Chlorocebus sabaeus EIF3L Eukaryotic translation initiation factor 3 subunit L [A0A0D9R3K0]

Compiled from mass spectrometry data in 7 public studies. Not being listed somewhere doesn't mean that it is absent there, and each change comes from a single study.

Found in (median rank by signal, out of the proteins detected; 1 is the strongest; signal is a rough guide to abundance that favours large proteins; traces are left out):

  COS-7 cells  rank 900 of 7900 (1 study)
  Vero E6 cells (Chlorocebus sabaeus with Severe acute respiratory syndrome coronavirus 2)  rank 700 of 2900 (6 studies, 240 to 2100)
  Vero E6 cells  rank 1300 of 5100 (2 studies, 510 to 2000)